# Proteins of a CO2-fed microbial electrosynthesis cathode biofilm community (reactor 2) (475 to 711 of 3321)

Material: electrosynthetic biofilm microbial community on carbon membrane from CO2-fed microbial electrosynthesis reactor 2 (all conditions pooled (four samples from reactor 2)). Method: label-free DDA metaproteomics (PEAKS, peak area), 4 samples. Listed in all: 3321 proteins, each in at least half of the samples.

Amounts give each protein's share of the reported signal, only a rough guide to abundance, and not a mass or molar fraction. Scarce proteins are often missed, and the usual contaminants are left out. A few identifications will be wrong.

  CIMENPAC_51921 – Carbon monoxide dehydrogenase/acetyl-CoA synthase subunit alpha  0.023%
  CIMENPAC_12217 – hypothetical protein  0.023%
  CIMENPAC_12779 – ATP synthase subunit beta  0.023%
  CIMENPAC_64536 – DNA-directed RNA polymerase subunit beta'  0.022%, detected in 3 of 4
  CIMENPAC_56540 – Ribose-phosphate pyrophosphokinase  0.022%
  CIMENPAC_32677 – hypothetical protein  0.022%
  CIMENPAC_59946 – hypothetical protein  0.022%
  CIMENPAC_60030 – Trigger factor  0.022%
  CIMENPAC_64374 – hypothetical protein  0.022%, detected in 3 of 4
  CIMENPAC_59931 – Propionyl-CoA carboxylase beta chain  0.022%
  CIMENPAC_11942 – V-type ATP synthase subunit C  0.022%, detected in 3 of 4
  CIMENPAC_66655 – Ribose-phosphate pyrophosphokinase  0.022%
  CIMENPAC_52715 – Histidinol-phosphate aminotransferase  0.022%
  CIMENPAC_32753 – Membrane lipoprotein TmpC  0.022%
  CIMENPAC_59647 – Protein LemA  0.022%
  CIMENPAC_81003 – hypothetical protein  0.022%, detected in 3 of 4
  CIMENPAC_65364 – Trigger factor  0.022%, detected in 3 of 4
  CIMENPAC_11179 – putative protein YxeI  0.022%
  CIMENPAC_55732 – O-acetylserine sulfhydrylase  0.022%
  CIMENPAC_64248 – O-acetyl-L-homoserine sulfhydrylase  0.022%, detected in 3 of 4
  CIMENPAC_29380 – hypothetical protein  0.021%
  CIMENPAC_59569 – Polyribonucleotide nucleotidyltransferase  0.021%
  CIMENPAC_64651 – Elongation factor Ts  0.021%, detected in 3 of 4
  CIMENPAC_156743 – putative amino acid permease YhdG  0.021%
  CIMENPAC_176151 – Flagellin  0.021%
  CIMENPAC_82878 – Cbb3-type cytochrome c oxidase subunit CcoP2  0.021%
  CIMENPAC_64492 – NADH-quinone oxidoreductase subunit F  0.021%, detected in 3 of 4
  CIMENPAC_48680 – hypothetical protein  0.021%
  CIMENPAC_31808 – hypothetical protein  0.021%
  CIMENPAC_48188 – Malate synthase A  0.021%
  CIMENPAC_12301 – Glutamine synthetase  0.021%
  CIMENPAC_59602 – Chemotaxis protein CheA  0.021%
  CIMENPAC_65862 – hypothetical protein  0.02%, detected in 3 of 4
  CIMENPAC_10779 – Formyltransferase/hydrolase complex subunit D  0.02%
  CIMENPAC_139964 – Isocitrate lyase  0.02%, detected in 3 of 4
  CIMENPAC_66573 – Pyruvate phosphate dikinase  0.02%, detected in 3 of 4
  CIMENPAC_29076 – Xylulose kinase  0.02%
  CIMENPAC_64527 – Transcription termination/antitermination protein NusG  0.02%, detected in 3 of 4
  CIMENPAC_65129 – NAD(P) transhydrogenase subunit beta  0.02%
  CIMENPAC_64362 – hypothetical protein  0.02%, detected in 3 of 4
  CIMENPAC_66185 – DNA gyrase subunit A  0.02%
  CIMENPAC_59247 – Adenosylhomocysteinase  0.02%
  CIMENPAC_91822 – hypothetical protein  0.02%, detected in 3 of 4
  CIMENPAC_132683 – Minor fimbrium subunit Mfa1  0.02%
  CIMENPAC_65966 – Inositol 2-dehydrogenase/D-chiro-inositol 3-dehydrogenase  0.02%, detected in 3 of 4
  CIMENPAC_29479 – Cell division protein FtsZ  0.02%
  CIMENPAC_55752 – NADH oxidase  0.019%
  CIMENPAC_57627 – hypothetical protein  0.019%, detected in 3 of 4
  CIMENPAC_57595 – Rubrerythrin-1  0.019%
  CIMENPAC_64515 – Fumarate hydratase class II  0.019%, detected in 3 of 4
  CIMENPAC_11879 – hypothetical protein  0.019%
  CIMENPAC_28556 – NADP-reducing hydrogenase subunit HndA  0.019%
  CIMENPAC_57925 – ATP synthase gamma chain  0.019%
  CIMENPAC_57672 – Nickel-binding periplasmic protein  0.019%
  CIMENPAC_29020 – L-2-hydroxyglutarate dehydrogenase  0.019%, detected in 3 of 4
  CIMENPAC_58130 – L(+)-tartrate dehydratase subunit alpha  0.019%
  CIMENPAC_45689 – Phosphoserine aminotransferase  0.018%
  CIMENPAC_52598 – hypothetical protein  0.018%
  CIMENPAC_59671 – Acyl carrier protein  0.018%
  CIMENPAC_160931 – Pyruvate:ferredoxin oxidoreductase  0.018%
  CIMENPAC_19083 – Thermostable carboxypeptidase 1  0.018%, detected in 3 of 4
  CIMENPAC_51873 – Chaperone protein DnaK  0.018%
  CIMENPAC_10724 – Cadmium-transporting ATPase  0.018%
  CIMENPAC_65143 – hypothetical protein  0.018%, detected in 3 of 4
  CIMENPAC_105342 – hypothetical protein  0.018%, detected in 3 of 4
  CIMENPAC_06021 – hypothetical protein  0.018%
  CIMENPAC_64304 – Carbamoyl-phosphate synthase large chain  0.018%, detected in 3 of 4
  CIMENPAC_58070 – Polyamine aminopropyltransferase  0.018%, detected in 3 of 4
  CIMENPAC_11905 – hypothetical protein  0.018%
  CIMENPAC_27898 – hypothetical protein  0.018%
  CIMENPAC_19696 – Protein FixA  0.018%
  CIMENPAC_56964 – hypothetical protein  0.018%
  CIMENPAC_12353 – Diaminopimelate decarboxylase  0.018%
  CIMENPAC_02473 – Ammonia monooxygenase gamma subunit  0.018%
  CIMENPAC_176041 – hypothetical protein  0.018%
  CIMENPAC_62898 – Outer membrane protein 40  0.018%
  CIMENPAC_156707 – hypothetical protein  0.018%
  CIMENPAC_60001 – Na(+)-translocating NADH-quinone reductase subunit F  0.017%
  CIMENPAC_10749 – hypothetical protein  0.017%, detected in 3 of 4
  CIMENPAC_38361 – Amino-acid carrier protein AlsT  0.017%
  CIMENPAC_59220 – 6 7-dimethyl-8-ribityllumazine synthase  0.017%
  CIMENPAC_132022 – hypothetical protein  0.017%
  CIMENPAC_65680 – Quinone oxidoreductase 2  0.017%, detected in 3 of 4
  CIMENPAC_56264 – Elongation factor Tu  0.017%, detected in 3 of 4
  CIMENPAC_64280 – Methylmalonyl-CoA mutase small subunit  0.017%, detected in 3 of 4
  CIMENPAC_50591 – 3-hydroxybutyryl-CoA dehydrogenase  0.017%, detected in 3 of 4
  CIMENPAC_65744 – 2 3-bisphosphoglycerate-dependent phosphoglycerate mutase  0.017%, detected in 3 of 4
  CIMENPAC_65128 – NAD(P) transhydrogenase subunit alpha  0.017%, detected in 3 of 4
  CIMENPAC_150745 – Propanediol dehydratase medium subunit  0.017%
  CIMENPAC_59592 – Elongation factor Ts  0.017%
  CIMENPAC_55515 – Pyruvate phosphate dikinase  0.017%
  CIMENPAC_59292 – Alkaline shock protein 23  0.017%
  CIMENPAC_29019 – Ferredoxin--NADP reductase  0.017%, detected in 3 of 4
  CIMENPAC_56215 – Argininosuccinate synthase  0.016%
  CIMENPAC_18938 – Membrane lipoprotein TmpC  0.016%, detected in 3 of 4
  CIMENPAC_65543 – putative M18 family aminopeptidase 2  0.016%, detected in 3 of 4
  CIMENPAC_52174 – Glucose-1-phosphate adenylyltransferase  0.016%
  CIMENPAC_148020 – Bifunctional homocysteine S-methyltransferase/5 10-methylenetetrahydrofolate reductase  0.016%
  CIMENPAC_64535 – DNA-directed RNA polymerase subunit beta  0.016%, detected in 3 of 4
  CIMENPAC_11660 – hypothetical protein  0.016%
  CIMENPAC_66456 – hypothetical protein  0.016%
  CIMENPAC_29781 – hypothetical protein  0.016%
  CIMENPAC_29284 – Ketol-acid reductoisomerase (NAD(+))  0.016%
  CIMENPAC_58265 – Glycerol uptake facilitator protein  0.016%
  CIMENPAC_70225 – hypothetical protein  0.016%
  CIMENPAC_29783 – V-type proton ATPase subunit E  0.016%
  CIMENPAC_57181 – Glutamate-1-semialdehyde 2 1-aminomutase  0.016%
  CIMENPAC_10896 – hypothetical protein  0.016%
  CIMENPAC_172423 – Ketol-acid reductoisomerase (NAD(+))  0.016%
  CIMENPAC_33101 – Aldehyde-alcohol dehydrogenase  0.016%
  CIMENPAC_52716 – Histidine biosynthesis bifunctional protein HisB  0.016%
  CIMENPAC_12310 – Periplasmic nitrate reductase  0.016%
  CIMENPAC_17956 – Peptidyl-lysine N-acetyltransferase Pat  0.016%
  CIMENPAC_56288 – Pyrophosphate--fructose 6-phosphate 1-phosphotransferase  0.016%
  CIMENPAC_51478 – Ribulokinase  0.016%
  CIMENPAC_66321 – Hydroxyethylthiazole kinase  0.016%, detected in 3 of 4
  CIMENPAC_64785 – Glutamate synthase  0.016%, detected in 3 of 4
  CIMENPAC_10810 – Serine-pyruvate aminotransferase  0.016%
  CIMENPAC_64499 – NADH-quinone oxidoreductase subunit M  0.015%
  CIMENPAC_66031 – 2-hydroxy-1 4-benzoquinone reductase  0.015%
  CIMENPAC_54524 – hypothetical protein  0.015%
  CIMENPAC_55523 – 10 kDa chaperonin  0.015%, detected in 3 of 4
  CIMENPAC_163726 – Monocarboxylic acid transporter  0.015%, detected in 3 of 4
  CIMENPAC_140643 – hypothetical protein  0.015%
  CIMENPAC_64795 – Imidazoleglycerol-phosphate dehydratase  0.015%, detected in 3 of 4
  CIMENPAC_42252 – Proton-translocating ferredoxin:NAD(+) oxidoreductase complex subunit C  0.015%
  CIMENPAC_75627 – Sulfite reductase dissimilatory-type subunit alpha  0.015%
  CIMENPAC_64718 – hypothetical protein  0.015%, detected in 3 of 4
  CIMENPAC_115121 – hypothetical protein  0.015%
  CIMENPAC_150619 – Acyl-CoA dehydrogenase short-chain specific  0.015%
  CIMENPAC_28124 – hypothetical protein  0.015%
  CIMENPAC_65859 – N-substituted formamide deformylase  0.015%, detected in 3 of 4
  CIMENPAC_64617 – Triosephosphate isomerase  0.015%, detected in 3 of 4
  CIMENPAC_19139 – Glutamate dehydrogenase  0.015%, detected in 3 of 4
  CIMENPAC_29186 – Glycerol kinase  0.015%
  CIMENPAC_64326 – hypothetical protein  0.015%, detected in 3 of 4
  CIMENPAC_166331 – D-galactose-binding periplasmic protein  0.015%
  CIMENPAC_04311 – Propionyl-CoA carboxylase beta chain  0.015%
  CIMENPAC_59162 – Protease HtpX  0.015%
  CIMENPAC_66242 – Proline iminopeptidase  0.015%, detected in 3 of 4
  CIMENPAC_174839 – Maritimacin  0.015%
  CIMENPAC_58536 – L-lactate permease  0.015%
  CIMENPAC_58514 – D-methionine-binding lipoprotein MetQ  0.015%
  CIMENPAC_56593 – hypothetical protein  0.014%
  CIMENPAC_150786 – Ketol-acid reductoisomerase (NAD(+))  0.014%
  CIMENPAC_34007 – Multiple sugar-binding protein  0.014%
  CIMENPAC_65965 – UDP-N-acetyl-D-mannosamine dehydrogenase  0.014%, detected in 3 of 4
  CIMENPAC_98480 – hypothetical protein  0.014%
  CIMENPAC_19109 – Ferritin BfrB  0.014%
  CIMENPAC_57202 – Putative serine protease HtrA  0.014%
  CIMENPAC_55770 – hypothetical protein  0.014%, detected in 3 of 4
  CIMENPAC_156110 – hypothetical protein  0.014%, detected in 3 of 4
  CIMENPAC_64498 – NADH-quinone oxidoreductase subunit L  0.014%, detected in 3 of 4
  CIMENPAC_02471 – Ubiquinol-cytochrome c reductase iron-sulfur subunit  0.014%
  CIMENPAC_56673 – LL-diaminopimelate aminotransferase  0.014%
  CIMENPAC_52720 – Histidine biosynthesis bifunctional protein HisIE  0.014%
  CIMENPAC_10777 – hypothetical protein  0.014%
  CIMENPAC_06995 – hypothetical protein  0.014%
  CIMENPAC_112989 – hypothetical protein  0.014%
  CIMENPAC_150830 – Glycerol kinase  0.014%
  CIMENPAC_66289 – Putative deoxyribonuclease RhsC  0.014%, detected in 3 of 4
  CIMENPAC_115641 – Aldehyde oxidoreductase  0.014%
  CIMENPAC_57912 – Serine hydroxymethyltransferase  0.014%, detected in 3 of 4
  CIMENPAC_12003 – Elongation factor G  0.014%
  CIMENPAC_80543 – hypothetical protein  0.014%, detected in 3 of 4
  CIMENPAC_56770 – hypothetical protein  0.014%, detected in 3 of 4
  CIMENPAC_52176 – Glycogen synthase  0.014%
  CIMENPAC_59994 – hypothetical protein  0.014%
  CIMENPAC_64264 – Bifunctional purine biosynthesis protein PurH  0.014%, detected in 3 of 4
  CIMENPAC_58121 – Glutamate mutase sigma subunit  0.014%
  CIMENPAC_66709 – 4-aminobutyrate aminotransferase  0.014%, detected in 3 of 4
  CIMENPAC_68534 – NAD-specific glutamate dehydrogenase  0.014%, detected in 3 of 4
  CIMENPAC_168998 – Anaerobic nitric oxide reductase flavorubredoxin  0.014%, detected in 3 of 4
  CIMENPAC_58071 – Aminopeptidase T  0.013%
  CIMENPAC_13908 – hypothetical protein  0.013%, detected in 3 of 4
  CIMENPAC_115122 – hypothetical protein  0.013%
  CIMENPAC_28343 – Putative K(+)-stimulated pyrophosphate-energized sodium pump  0.013%
  CIMENPAC_65865 – Thiamine-binding periplasmic protein  0.013%, detected in 3 of 4
  CIMENPAC_36754 – Succinate dehydrogenase iron-sulfur subunit  0.013%
  CIMENPAC_64772 – D-3-phosphoglycerate dehydrogenase  0.013%, detected in 3 of 4
  CIMENPAC_57455 – Methyl-accepting chemotaxis protein McpB  0.013%
  CIMENPAC_59338 – Protein translocase subunit SecF  0.013%
  CIMENPAC_29363 – hypothetical protein  0.013%
  CIMENPAC_140640 – Pyruvate:ferredoxin oxidoreductase  0.013%
  CIMENPAC_59556 – Ribonuclease J1  0.013%
  CIMENPAC_28373 – Rubrerythrin-1  0.013%
  CIMENPAC_105341 – hypothetical protein  0.013%, detected in 3 of 4
  CIMENPAC_57638 – Cobalt transport protein CbiM  0.013%, detected in 3 of 4
  CIMENPAC_57031 – 3-isopropylmalate dehydrogenase  0.013%
  CIMENPAC_55651 – Pyridoxine kinase  0.013%
  CIMENPAC_58489 – hypothetical protein  0.013%
  CIMENPAC_42089 – Cytochrome bd-I ubiquinol oxidase subunit 1  0.013%
  CIMENPAC_57120 – hypothetical protein  0.013%
  CIMENPAC_46131 – 3-hydroxybutyryl-CoA dehydrogenase  0.013%
  CIMENPAC_52582 – Rubrerythrin-1  0.013%
  CIMENPAC_59200 – S-adenosylmethionine synthase  0.013%
  CIMENPAC_46400 – 3-methylmercaptopropionyl-CoA dehydrogenase  0.013%
  CIMENPAC_11625 – Bacterial non-heme ferritin  0.013%
  CIMENPAC_19694 – Electron transfer flavoprotein-ubiquinone oxidoreductase  0.013%, detected in 3 of 4
  CIMENPAC_28053 – L-cystine-binding protein FliY  0.013%
  CIMENPAC_28429 – Fructose-bisphosphate aldolase  0.013%
  CIMENPAC_64992 – Acetolactate synthase small subunit  0.013%, detected in 3 of 4
  CIMENPAC_99795 – NADP-reducing hydrogenase subunit HndD  0.013%, detected in 3 of 4
  CIMENPAC_57356 – Desulfoferrodoxin  0.013%, detected in 3 of 4
  CIMENPAC_59633 – GTP-sensing transcriptional pleiotropic repressor CodY  0.013%
  CIMENPAC_64663 – Protein translocase subunit SecA 1  0.012%, detected in 3 of 4
  CIMENPAC_00337 – Formate--tetrahydrofolate ligase  0.012%
  CIMENPAC_02472 – Cytochrome b/c1  0.012%
  CIMENPAC_167198 – hypothetical protein  0.012%
  CIMENPAC_78309 – TonB-dependent receptor P3  0.012%
  CIMENPAC_66634 – hypothetical protein  0.012%, detected in 3 of 4
  CIMENPAC_57949 – hypothetical protein  0.012%
  CIMENPAC_59253 – 2-oxoglutarate oxidoreductase subunit KorA  0.012%
  CIMENPAC_163894 – NAD-specific glutamate dehydrogenase  0.012%, detected in 3 of 4
  CIMENPAC_59973 – Iron-sulfur protein  0.012%, detected in 3 of 4
  CIMENPAC_64705 – hypothetical protein  0.012%
  CIMENPAC_45113 – Protein translocase subunit SecY  0.012%, detected in 2 of 4
  CIMENPAC_93916 – putative formate transporter 1  0.012%
  CIMENPAC_28761 – hypothetical protein  0.012%, detected in 3 of 4
  CIMENPAC_10898 – hypothetical protein  0.012%
  CIMENPAC_64578 – Transcriptional regulator MraZ  0.012%, detected in 3 of 4
  CIMENPAC_64265 – Bifunctional protein FolD protein  0.012%, detected in 3 of 4
  CIMENPAC_66027 – Dihydroxy-acid dehydratase  0.012%, detected in 3 of 4
  CIMENPAC_64250 – hypothetical protein  0.012%, detected in 3 of 4
  CIMENPAC_33976 – Glyceraldehyde-3-phosphate dehydrogenase  0.012%
  CIMENPAC_115642 – Aldehyde oxidoreductase  0.012%
  CIMENPAC_65503 – 4-hydroxy-tetrahydrodipicolinate synthase  0.012%, detected in 3 of 4
  CIMENPAC_16279 – Periplasmic oligopeptide-binding protein  0.012%
  CIMENPAC_14914 – Chaperone protein DnaK  0.012%
  CIMENPAC_132023 – hypothetical protein  0.012%
  CIMENPAC_64532 – 50S ribosomal protein L7/L12  0.012%, detected in 3 of 4
  CIMENPAC_15225 – Serine hydroxymethyltransferase  0.012%, detected in 3 of 4
  CIMENPAC_167197 – Glycerol dehydratase large subunit  0.012%
  CIMENPAC_167221 – Protein QmcA  0.012%
  CIMENPAC_59443 – Protein GrpE  0.012%
  CIMENPAC_52806 – PTS system glucitol/sorbitol-specific EIIB component  0.011%
  CIMENPAC_65464 – Decaprenylphosphoryl-2-keto-beta-D-erythro-pentose reductase  0.011%, detected in 3 of 4